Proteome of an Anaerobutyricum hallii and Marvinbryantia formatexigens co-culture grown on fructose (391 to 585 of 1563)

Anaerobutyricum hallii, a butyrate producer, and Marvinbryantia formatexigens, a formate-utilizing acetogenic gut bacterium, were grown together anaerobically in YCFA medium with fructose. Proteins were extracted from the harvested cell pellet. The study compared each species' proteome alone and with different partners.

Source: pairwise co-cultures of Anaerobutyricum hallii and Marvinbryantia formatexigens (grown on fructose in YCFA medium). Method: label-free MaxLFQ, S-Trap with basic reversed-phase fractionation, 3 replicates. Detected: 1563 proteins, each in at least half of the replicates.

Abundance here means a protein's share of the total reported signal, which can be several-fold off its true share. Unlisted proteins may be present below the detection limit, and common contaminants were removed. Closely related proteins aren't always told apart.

391. glucosamine-6-phosphate deaminase (EET61754.1) from Marvinbryantia formatexigens | 0.038%
392. phenylalanine--tRNA ligase subunit beta (WP_096239021.1) from Anaerobutyricum hallii | 0.038%
393. peptide deformylase (WP_021908014.1) from Anaerobutyricum hallii | 0.038%
394. transcription termination/antitermination factor NusG (EET59930.1) from Marvinbryantia formatexigens | 0.038%
395. carbonate dehydratase (EET59253.1) from Marvinbryantia formatexigens | 0.038%
396. threonine--tRNA ligase (WP_096239010.1) from Anaerobutyricum hallii | 0.038%
397. hypothetical protein BRYFOR_06770 (EET61125.1) from Marvinbryantia formatexigens | 0.037%
398. GHMP kinase, N-terminal domain protein (EET61436.1) from Marvinbryantia formatexigens | 0.037%
399. GTP-sensing transcriptional pleiotropic repressor CodY (EET62362.1) from Marvinbryantia formatexigens | 0.037%
400. SH3 domain protein (EET62888.1) from Marvinbryantia formatexigens | 0.037%
401. mannitol dehydrogenase domain protein (EET62819.1) from Marvinbryantia formatexigens | 0.037%
402. 3-isopropylmalate dehydrogenase (EET61010.1) from Marvinbryantia formatexigens | 0.037%
403. ABC transporter, permease protein (EET62623.1) from Marvinbryantia formatexigens | 0.037%
404. hypothetical protein BRYFOR_07278 (EET60815.1) from Marvinbryantia formatexigens | 0.037%
405. DJ-1 family protein (EET58668.1) from Marvinbryantia formatexigens | 0.037%
406. putative manganese-dependent inorganic diphosphatase (WP_096240381.1) from Anaerobutyricum hallii | 0.037%
407. PTS mannose/fructose/sorbose transporter family subunit IID (WP_096239531.1) from Anaerobutyricum hallii | 0.037%
408. NADH dehydrogenase (WP_021907073.1) from Anaerobutyricum hallii | 0.036%
409. alpha amylase, catalytic domain protein (EET62752.1) from Marvinbryantia formatexigens | 0.036%
410. formate C-acetyltransferase (WP_096241254.1) from Anaerobutyricum hallii | 0.036%
411. homoserine dehydrogenase (EET59508.1) from Marvinbryantia formatexigens | 0.036%
412. nucleotide exchange factor GrpE (WP_096240410.1) from Anaerobutyricum hallii | 0.036%
413. GMP synthase (glutamine-hydrolyzing) domain protein (EET61380.1) from Marvinbryantia formatexigens | 0.036%
414. hypothetical protein BRYFOR_07122 (EET61054.1) from Marvinbryantia formatexigens | 0.036%
415. putative esterase (EET58477.1) from Marvinbryantia formatexigens | 0.036%
416. 3-deoxy-7-phosphoheptulonate synthase (EET58513.1) from Marvinbryantia formatexigens | 0.035%
417. DNA-directed RNA polymerase, omega subunit (EET61771.1) from Marvinbryantia formatexigens | 0.035%
418. hypothetical protein BRYFOR_05632 (EET62597.1) from Marvinbryantia formatexigens | 0.035%
419. citrate (Si)-synthase (EET59384.1) from Marvinbryantia formatexigens | 0.035%
420. pyruvate kinase (EET58765.1) from Marvinbryantia formatexigens | 0.035%
421. ABC transporter, ATP-binding protein (EET61946.1) from Marvinbryantia formatexigens | 0.034%
422. RNA polymerase sigma factor RpoD (EET60643.1) from Marvinbryantia formatexigens | 0.034%
423. ribose-phosphate pyrophosphokinase (WP_022170698.1) from Anaerobutyricum hallii | 0.034%
424. ABC transporter substrate-binding protein (WP_096239185.1) from Anaerobutyricum hallii | 0.034%
425. methylglyoxal synthase (EET61574.1) from Marvinbryantia formatexigens | 0.034%
426. phosphoribosylamine--glycine ligase (WP_096240733.1) from Anaerobutyricum hallii | 0.034%
427. aminotransferase, class I/II (EET58268.1) from Marvinbryantia formatexigens | 0.034%
428. glucuronate isomerase (EET62817.1) from Marvinbryantia formatexigens | 0.033%
429. RNA-binding protein, YhbY family (EET61536.1) from Marvinbryantia formatexigens | 0.033%
430. glucose-1-phosphate adenylyltransferase, GlgD subunit (EET58256.1) from Marvinbryantia formatexigens | 0.033%
431. GTP cyclohydrolase I (EET58554.1) from Marvinbryantia formatexigens | 0.033%
432. peptide chain release factor 1 (WP_096239098.1) from Anaerobutyricum hallii | 0.033%
433. hypothetical protein BRYFOR_05341 (EET62308.1) from Marvinbryantia formatexigens | 0.033%
434. ABC transporter, ATP-binding protein (EET61445.1) from Marvinbryantia formatexigens | 0.032%
435. aminotransferase (WP_096239332.1) from Anaerobutyricum hallii | 0.032%
436. GroES-like protein (EET62659.1) from Marvinbryantia formatexigens | 0.032%
437. putative rod shape-determining protein Mbl (EET60598.1) from Marvinbryantia formatexigens | 0.032%
438. pyridine nucleotide-disulfide oxidoreductase (EET61212.1) from Marvinbryantia formatexigens | 0.032%
439. ABC transporter, ATP-binding protein (EET58815.1) from Marvinbryantia formatexigens | 0.032%
440. alpha-galactosidase (EET62619.1) from Marvinbryantia formatexigens | 0.032%
441. hypothetical protein BRYFOR_05247 (EET62896.1) from Marvinbryantia formatexigens | 0.032%
442. tyrosine--tRNA ligase (EET58517.1) from Marvinbryantia formatexigens | 0.032%
443. hypothetical protein BRYFOR_05555 (EET62520.1) from Marvinbryantia formatexigens | 0.032%
444. DNA-binding protein, YbaB/EbfC family (EET58417.1) from Marvinbryantia formatexigens | 0.032%
445. ribosomal protein L29 (EET60111.1) from Marvinbryantia formatexigens | 0.032%
446. ROK family protein (EET60075.1) from Marvinbryantia formatexigens | 0.031%
447. ribosome maturation factor RimP family protein (EET58623.1) from Marvinbryantia formatexigens | 0.031%
448. phosphoribosylformylglycinamidine cyclo-ligase (EET59893.1) from Marvinbryantia formatexigens | 0.031%
449. peptide chain release factor 2 (EET59513.1) from Marvinbryantia formatexigens | 0.031%
450. ribosomal protein L32 (EET61710.1) from Marvinbryantia formatexigens | 0.031%
451. carbamate kinase (EET62533.1) from Marvinbryantia formatexigens | 0.031%
452. kinase, PfkB family (EET62820.1) from Marvinbryantia formatexigens | 0.031%
453. aminotransferase class V-fold PLP-dependent enzyme (WP_096238869.1) from Anaerobutyricum hallii | 0.031%
454. pyrimidine-nucleoside phosphorylase (EET59613.1) from Marvinbryantia formatexigens | 0.031%
455. diaminopimelate decarboxylase (EET61857.1) from Marvinbryantia formatexigens | 0.031%
456. succinylglutamate desuccinylase/aspartoacylase family protein (EET61245.1) from Marvinbryantia formatexigens | 0.03%
457. hypothetical protein BRYFOR_05232 (EET62881.1) from Marvinbryantia formatexigens | 0.03%
458. efflux transporter, RND family, MFP subunit (EET61945.1) from Marvinbryantia formatexigens | 0.03%
459. galactose/glucose-binding lipoprotein (EET61196.1) from Marvinbryantia formatexigens | 0.03%
460. peptidase M16C associated, partial (EET60010.1) from Marvinbryantia formatexigens | 0.03%
461. EDD domain protein, DegV family (EET59402.1) from Marvinbryantia formatexigens | 0.03%
462. carbamoyl-phosphate synthase, small subunit (EET58810.1) from Marvinbryantia formatexigens | 0.03%
463. 23S rRNA (guanosine(2251)-2'-O)-methyltransferase RlmB (WP_096240523.1) from Anaerobutyricum hallii | 0.03%
464. ribose-phosphate diphosphokinase (EET62917.1) from Marvinbryantia formatexigens | 0.03%
465. ATP synthase F1, gamma subunit (EET62600.1) from Marvinbryantia formatexigens | 0.03%
466. metallo-beta-lactamase domain protein (EET59909.1) from Marvinbryantia formatexigens | 0.03%
467. histidine--tRNA ligase (EET61942.1) from Marvinbryantia formatexigens | 0.03%
468. O-acetylhomoserine aminocarboxypropyltransferase/cysteine synthase (WP_096239708.1) from Anaerobutyricum hallii | 0.029%
469. transcription termination/antitermination protein NusA (WP_096239610.1) from Anaerobutyricum hallii | 0.029%
470. hypothetical protein BRYFOR_08604 (EET59512.1) from Marvinbryantia formatexigens | 0.029%
471. methionine--tRNA ligase (EET58413.1) from Marvinbryantia formatexigens | 0.029%
472. Fe-S iron-sulfur cluster assembly protein, NifU family (EET59263.1) from Marvinbryantia formatexigens | 0.029%
473. 2Fe-2S iron-sulfur cluster binding domain protein (EET61670.1) from Marvinbryantia formatexigens | 0.029%
474. glutamate--tRNA ligase (EET61019.1) from Marvinbryantia formatexigens | 0.029%
475. acetaldehyde dehydrogenase (acetylating) (EET60711.1) from Marvinbryantia formatexigens | 0.029%
476. N-acetylglucosamine-6-phosphate deacetylase (EET61753.1) from Marvinbryantia formatexigens | 0.028%
477. putative N-acetylmannosamine-6-phosphate epimerase (EET62844.1) from Marvinbryantia formatexigens | 0.028%
478. UMP kinase (EET58802.1) from Marvinbryantia formatexigens | 0.028%
479. hypothetical protein BRYFOR_09180 (EET58891.1) from Marvinbryantia formatexigens | 0.028%
480. competence/damage-inducible domain protein CinA (EET61767.1) from Marvinbryantia formatexigens | 0.028%
481. uracil phosphoribosyltransferase (EET59600.1) from Marvinbryantia formatexigens | 0.028%
482. 4-phosphoerythronate dehydrogenase (EET60921.1) from Marvinbryantia formatexigens | 0.028%
483. ATP synthase F1, epsilon subunit (EET62598.1) from Marvinbryantia formatexigens | 0.028%
484. hypothetical protein BRYFOR_07325 (EET60862.1) from Marvinbryantia formatexigens | 0.028%
485. cell envelope-like function transcriptional attenuator common domain protein (EET60647.1) from Marvinbryantia formatexigens | 0.028%
486. aminoacyl-histidine dipeptidase (WP_096240959.1) from Anaerobutyricum hallii | 0.027%
487. homoserine dehydrogenase (EET59314.1) from Marvinbryantia formatexigens | 0.027%
488. hypothetical protein BRYFOR_05403 (EET62370.1) from Marvinbryantia formatexigens | 0.027%
489. nucleotide sugar dehydrogenase (EET60495.1) from Marvinbryantia formatexigens | 0.027%
490. histidine triad domain protein (EET59689.1) from Marvinbryantia formatexigens | 0.027%
491. arginine--tRNA ligase (EET62887.1) from Marvinbryantia formatexigens | 0.027%
492. D-ala D-ala ligase N-terminal domain protein (EET59159.1) from Marvinbryantia formatexigens | 0.027%
493. carbamoyl-phosphate synthase, large subunit (EET58811.1) from Marvinbryantia formatexigens | 0.026%
494. N-acetyl-gamma-glutamyl-phosphate reductase (EET60212.1) from Marvinbryantia formatexigens | 0.026%
495. ABC transporter, substrate-binding protein, family 5 (EET62148.1) from Marvinbryantia formatexigens | 0.026%
496. hypothetical protein BRYFOR_06066 (EET61874.1) from Marvinbryantia formatexigens | 0.026%
497. oxaloacetate decarboxylase subunit alpha (WP_096240715.1) from Anaerobutyricum hallii | 0.026%
498. membrane protein insertase, YidC/Oxa1 family (EET58897.1) from Marvinbryantia formatexigens | 0.026%
499. 1-phosphofructokinase (WP_096239069.1) from Anaerobutyricum hallii | 0.026%
500. YmdA/YtgF family protein (EET60952.1) from Marvinbryantia formatexigens | 0.026%
501. hypothetical protein BRYFOR_05490 (EET62455.1) from Marvinbryantia formatexigens | 0.026%
502. amidohydrolase (WP_096240543.1) from Anaerobutyricum hallii | 0.026%
503. BMC domain-containing protein (WP_096241299.1) from Anaerobutyricum hallii | 0.025%
504. cysteine desulfurase NifS (EET59262.1) from Marvinbryantia formatexigens | 0.025%
505. putative glucose-1-phosphate adenylyltransferase, GlgD subunit (EET62926.1) from Marvinbryantia formatexigens | 0.025%
506. hypothetical protein BRYFOR_05974 (EET61782.1) from Marvinbryantia formatexigens | 0.025%
507. ABC transporter, ATP-binding protein (EET62207.1) from Marvinbryantia formatexigens | 0.025%
508. glutamine-fructose-6-phosphate transaminase (isomerizing) (EET58109.1) from Marvinbryantia formatexigens | 0.025%
509. ABC transporter, ATP-binding protein (EET61444.1) from Marvinbryantia formatexigens | 0.025%
510. methionine--tRNA ligase (WP_096238873.1) from Anaerobutyricum hallii | 0.025%
511. redox-sensing transcriptional repressor Rex (WP_096239437.1) from Anaerobutyricum hallii | 0.025%
512. HflC protein (EET61235.1) from Marvinbryantia formatexigens | 0.024%
513. precorrin-4 C(11)-methyltransferase (EET62333.1) from Marvinbryantia formatexigens | 0.024%
514. transcriptional regulator, LacI family (EET62632.1) from Marvinbryantia formatexigens | 0.024%
515. PT repeat protein (EET62908.1) from Marvinbryantia formatexigens | 0.024%
516. DNA polymerase III, beta subunit (EET58903.1) from Marvinbryantia formatexigens | 0.024%
517. signal recognition particle-docking protein FtsY (EET61704.1) from Marvinbryantia formatexigens | 0.024%
518. hypothetical protein BRYFOR_05504 (EET62469.1) from Marvinbryantia formatexigens | 0.024%
519. putative chaperone protein DnaK (EET58930.1) from Marvinbryantia formatexigens | 0.024%
520. amino acid ABC transporter ATP-binding protein (WP_096240445.1) from Anaerobutyricum hallii | 0.024%
521. tryptophan--tRNA ligase (EET61026.1) from Marvinbryantia formatexigens | 0.024%
522. phenylalanine--tRNA ligase, alpha subunit (EET59377.1) from Marvinbryantia formatexigens | 0.024%
523. fatty acid/phospholipid synthesis protein PlsX (EET61709.1) from Marvinbryantia formatexigens | 0.024%
524. hypothetical protein BRYFOR_07362 (EET60545.1) from Marvinbryantia formatexigens | 0.024%
525. glutamine--tRNA ligase (EET62500.1) from Marvinbryantia formatexigens | 0.024%
526. hypothetical protein (WP_096241359.1) from Anaerobutyricum hallii | 0.023%
527. cysteine--tRNA ligase (WP_096240525.1) from Anaerobutyricum hallii | 0.023%
528. porphobilinogen synthase (EET62350.1) from Marvinbryantia formatexigens | 0.023%
529. hypothetical protein BRYFOR_05898 (EET62234.1) from Marvinbryantia formatexigens | 0.023%
530. ABC transporter, ATP-binding protein (EET60926.1) from Marvinbryantia formatexigens | 0.023%
531. ABC transporter, substrate-binding protein, family 5 (EET61239.1) from Marvinbryantia formatexigens | 0.023%
532. HAD hydrolase, family IA, variant 1 (EET62750.1) from Marvinbryantia formatexigens | 0.023%
533. hypothetical protein BRYFOR_07031 (EET60964.1) from Marvinbryantia formatexigens | 0.023%
534. methionyl-tRNA formyltransferase (WP_096239284.1) from Anaerobutyricum hallii | 0.023%
535. hypothetical protein (WP_096241298.1) from Anaerobutyricum hallii | 0.023%
536. HPr(Ser) kinase/phosphatase (WP_096241521.1) from Anaerobutyricum hallii | 0.023%
537. hypothetical protein BRYFOR_09049 (EET58943.1) from Marvinbryantia formatexigens | 0.023%
538. hypothetical protein BRYFOR_07741 (EET60181.1) from Marvinbryantia formatexigens | 0.023%
539. alanine--tRNA ligase (WP_096239596.1) from Anaerobutyricum hallii | 0.023%
540. indolepyruvate oxidoreductase subunit beta (WP_096239577.1) from Anaerobutyricum hallii | 0.023%
541. putative UTP--hexose-1-phosphate uridylyltransferase (EET60610.1) from Marvinbryantia formatexigens | 0.022%
542. hypothetical protein BRYFOR_05595 (EET62560.1) from Marvinbryantia formatexigens | 0.022%
543. amidohydrolase family protein (EET62956.1) from Marvinbryantia formatexigens | 0.022%
544. UDP-N-acetylglucosamine pyrophosphorylase (WP_096240228.1) from Anaerobutyricum hallii | 0.022%
545. methionine aminopeptidase, type I (EET60125.1) from Marvinbryantia formatexigens | 0.022%
546. glycerol-3-phosphate dehydrogenase (EET61684.1) from Marvinbryantia formatexigens | 0.022%
547. ATP synthase F0, B subunit (EET62603.1) from Marvinbryantia formatexigens | 0.022%
548. F0F1 ATP synthase subunit beta (WP_021908331.1) from Anaerobutyricum hallii | 0.022%
549. ABC transporter, ATP-binding protein (EET60790.1) from Marvinbryantia formatexigens | 0.022%
550. GTP-binding protein YchF (EET60055.1) from Marvinbryantia formatexigens | 0.022%
551. Hsp20/alpha crystallin family protein (EET61515.1) from Marvinbryantia formatexigens | 0.022%
552. glucose-1-phosphate adenylyltransferase (EET62924.1) from Marvinbryantia formatexigens | 0.022%
553. beta-ketoacyl-acyl-carrier-protein synthase II (EET62673.1) from Marvinbryantia formatexigens | 0.022%
554. dihydropteroate synthase (EET58556.1) from Marvinbryantia formatexigens | 0.022%
555. porphyrin biosynthesis protein HemD (EET62349.1) from Marvinbryantia formatexigens | 0.022%
556. glutamine--tRNA ligase/YqeY domain fusion protein (WP_096240489.1) from Anaerobutyricum hallii | 0.022%
557. ABC transporter, ATP-binding protein (EET62206.1) from Marvinbryantia formatexigens | 0.022%
558. 3-isopropylmalate dehydratase small subunit (WP_096239398.1) from Anaerobutyricum hallii | 0.022%
559. isoleucine--tRNA ligase (WP_096241308.1) from Anaerobutyricum hallii | 0.022%
560. hypothetical protein BRYFOR_07359 (EET60542.1) from Marvinbryantia formatexigens | 0.021%
561. ATP-dependent Clp protease, ATP-binding subunit ClpX (EET60644.1) from Marvinbryantia formatexigens | 0.021%
562. glyoxalase family protein (EET59181.1) from Marvinbryantia formatexigens | 0.021%
563. amino acid ABC transporter ATP-binding protein (WP_096239679.1) from Anaerobutyricum hallii | 0.021%
564. hypothetical protein BRYFOR_05399 (EET62366.1) from Marvinbryantia formatexigens | 0.021%
565. aldose 1-epimerase (EET62530.1) from Marvinbryantia formatexigens | 0.021%
566. ABC transporter, substrate-binding protein, family 3 (EET58569.1) from Marvinbryantia formatexigens | 0.021%
567. phenylalanyl-tRNA synthetase subunit alpha (EET59378.1) from Marvinbryantia formatexigens | 0.021%
568. hypothetical protein BRYFOR_08450 (EET59592.1) from Marvinbryantia formatexigens | 0.021%
569. preprotein translocase, SecY subunit (EET60123.1) from Marvinbryantia formatexigens | 0.021%
570. serine acetyltransferase (WP_096241271.1) from Anaerobutyricum hallii | 0.021%
571. nicotinate phosphoribosyltransferase (EET61111.1) from Marvinbryantia formatexigens | 0.021%
572. cysteine desulfurase NifS (WP_096241217.1) from Anaerobutyricum hallii | 0.021%
573. diol dehydratase reactivase subunit alpha (WP_021907010.1) from Anaerobutyricum hallii | 0.021%
574. sugar-binding domain protein (EET58651.1) from Marvinbryantia formatexigens | 0.021%
575. hypothetical protein BRYFOR_06141 (EET61947.1) from Marvinbryantia formatexigens | 0.021%
576. diol dehydratase reactivase subunit alpha (WP_096241300.1) from Anaerobutyricum hallii | 0.021%
577. ABC transporter, ATP-binding protein (EET58387.1) from Marvinbryantia formatexigens | 0.021%
578. hypothetical protein BRYFOR_06442 (EET61758.1) from Marvinbryantia formatexigens | 0.021%
579. hypothetical protein BRYFOR_06352 (EET61669.1) from Marvinbryantia formatexigens | 0.021%
580. type I 3-dehydroquinate dehydratase (WP_096239215.1) from Anaerobutyricum hallii | 0.021%
581. ribosomal protein S20 (EET60176.1) from Marvinbryantia formatexigens | 0.021%
582. indolepyruvate ferredoxin oxidoreductase subunit alpha (WP_096239576.1) from Anaerobutyricum hallii | 0.021%
583. hypothetical protein BRYFOR_05737 (EET62074.1) from Marvinbryantia formatexigens | 0.021%
584. propanediol utilization protein PduL (EET60707.1) from Marvinbryantia formatexigens | 0.02%
585. putative CoA-substrate-specific enzyme activase (EET61007.1) from Marvinbryantia formatexigens | 0.02%